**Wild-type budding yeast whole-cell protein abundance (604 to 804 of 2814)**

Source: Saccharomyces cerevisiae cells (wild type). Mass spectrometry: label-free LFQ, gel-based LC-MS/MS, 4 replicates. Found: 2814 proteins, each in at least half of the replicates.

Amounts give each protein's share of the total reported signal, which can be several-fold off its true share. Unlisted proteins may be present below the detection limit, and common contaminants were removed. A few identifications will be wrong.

| gene | share (ppm) |
| --- | --- |
| ARO7 | 180 |
| RRP12 | 180 |
| IKI3 | 180 |
| SHP1 | 180 |
| MRI1 | 180 |
| PDR16 | 180 |
| ABP140 | 180 |
| ERG26 | 180 |
| YBT1 | 180 |
| NIT3 | 180 |
| YJL068C | 180 |
| LYS4 | 170 |
| PRE2 | 170 |
| HEM1 | 170 |
| MYO2 | 170 |
| AMD1 | 170 |
| ARI1 | 170 |
| BCY1 | 170 |
| CDC3 | 170 |
| PSE1 | 170 |
| HMT1 | 170 |
| LSG1 | 170 |
| AHA1 | 170 |
| RPB5 | 170 |
| PEP1 | 170 |
| SHE10 | 170 |
| SPT5 | 170 |
| TIF35 | 170 |
| MTR4 | 170 |
| AAH1 | 170 |
| SBA1 | 170 |
| ERG1 | 170 |
| MET5 | 170 |
| RHO1 | 170 |
| GAR1 | 170 |
| ERG27 | 170 |
| REE1 | 160 |
| KRE2 | 160 |
| POB3 | 160 |
| VMA8 | 160 |
| RIM1 | 160 |
| SCS2 | 160 |
| TPS1 | 160 |
| SEC13 | 160 |
| PRE9 | 160 |
| PCM1 | 160 |
| VMA10 | 160 |
| DCS1 | 160 |
| SER2 | 160 |
| ALT1 | 160 |
| HEM2 | 160 |
| AIM45 | 160 |
| PMR1 | 160 |
| DEF1 | 160 |
| QNS1 | 160 |
| MGE1 | 160 |
| SFH5 | 160 |
| GRX1 | 160 |
| SRM1 | 150 |
| TIM44 | 150 |
| DBP5 | 150 |
| SSS1 | 150 |
| VAC8 | 150 |
| GSF2 | 150 |
| YPT31 | 150 |
| OLE1 | 150 |
| ERP1 | 150 |
| UTP22 | 150 |
| ZPR1 | 150 |
| SXM1 | 150 |
| YPT52 | 150 |
| GPD2 | 150 |
| YPR148C | 150 |
| CIR1 | 150 |
| PRC1 | 150 |
| RVS161 | 150 |
| TRM3 | 150 |
| BNA3 | 150 |
| PMT2 | 150 |
| CMD1 | 150 |
| PUS7 | 150 |
| ERG8 | 150 |
| TRM82 | 140 |
| MCK1 | 140 |
| ZEO1 | 140 |
| KGD2 | 140 |
| HPT1 | 140 |
| NDE1 | 140 |
| RBG1 | 140 |
| SEY1 | 140 |
| ADE8 | 140 |
| SOL3 | 140 |
| HOM3 | 140 |
| UBC9 | 140 |
| YPT7 | 140 |
| PRE1 | 140 |
| CAJ1 | 140 |
| RVS167 | 140 |
| GIM5 | 140 |
| URA8 | 140 |
| CIC1 | 140 |
| MLC1 | 140 |
| HSP78 | 140 |
| SEC61 | 140 |
| YBL036C | 140 |
| PWP1 | 140 |
| YKL033W-A | 130 |
| MEU1 | 130 |
| MCA1 | 130 |
| ERG5 | 130 |
| DUT1 | 130 |
| GSH2 | 130 |
| RET3 | 130 |
| DLD2 | 130 |
| UBP3 | 130 |
| GRX2 | 130 |
| HAS1 | 130 |
| ERV46 | 130 |
| MNN2 | 130 |
| MET7 | 130 |
| MLP1 | 130 |
| HEM3 | 130 |
| RPS26B | 130 |
| THO1 | 130 |
| ARC35 | 130 |
| RPA43 | 130 |
| TMA46 | 130 |
| PHO12/PHO11 | 130 |
| URA6 | 130 |
| YIP3 | 130 |
| HIS5 | 130 |
| MDY2 | 130 |
| GGA2 | 130 |
| PGA3 | 130 |
| NMD3 | 130 |
| MSC7 | 130 |
| NOC2 | 130 |
| PCS60 | 130 |
| SKI3 | 130 |
| YTM1 | 130 |
| PHO84 | 130 |
| OXP1 | 120 |
| NMT1 | 120 |
| TOM1 | 120 |
| NOP13 | 120 |
| SET2 | 120 |
| RPO31 | 120 |
| NAP1 | 120 |
| RPO26 | 120 |
| PRB1 | 120 |
| CDC12 | 120 |
| NUP159 | 120 |
| SEC4 | 120 |
| ELO3 | 120 |
| HMO1 | 120 |
| CWH41 | 120 |
| POL5 | 120 |
| STE24 | 120 |
| FPR4 | 120 |
| RPN11 | 120 |
| NSR1 | 120 |
| ECM33 | 120 |
| FMP41 | 120 |
| UGA1 | 120 |
| TSL1 | 120 |
| RET2 | 120 |
| BDH1 | 120 |
| PPT1 | 120 |
| NUP133 | 120 |
| TRM8 | 120 |
| SUI1 | 120 |
| PRE3 | 110 |
| MXR1 | 110 |
| DSK2 | 110 |
| RPF2 | 110 |
| PHB2 | 110 |
| PDX1 | 110 |
| DNM1 | 110 |
| UTP10 | 110 |
| SEC28 | 110 |
| ATP4 | 110 |
| UBA2 | 110 |
| PRP43 | 110 |
| BRX1 | 110 |
| ERG3 | 110 |
| ETT1 | 110 |
| HEM13 | 110 |
| SFB3 | 110 |
| IMH1 | 110 |
| VPH1 | 110 |
| FOL2 | 110 |
| TIM50 | 110 |
| RVB2 | 110 |
| MSS116 | 110 |
| GCD1 | 110 |
| RPL36A | 110 |
| MNN1 | 110 |
| MET22 | 110 |
| ERG4 | 110 |
| BBC1 | 110 |
| PYC1 | 110 |